TXNDC17, Thioredoxin domain-containing protein 17 in Callithrix jacchus [F7GR41]

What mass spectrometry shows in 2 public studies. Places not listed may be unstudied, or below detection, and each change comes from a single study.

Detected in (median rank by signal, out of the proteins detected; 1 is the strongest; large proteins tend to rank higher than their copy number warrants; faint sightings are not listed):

* testicular peritubular cells — #590 of 2200 (1 study)
* testis — #1600 of 2500 (1 study)

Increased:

* immortalized marmoset testicular peritubular cells (iMKTPC) in culture; bleomycin (25 µg/ml, 24 h, analysed after 10 days) vs DMSO vehicle: 1.7x (n=4)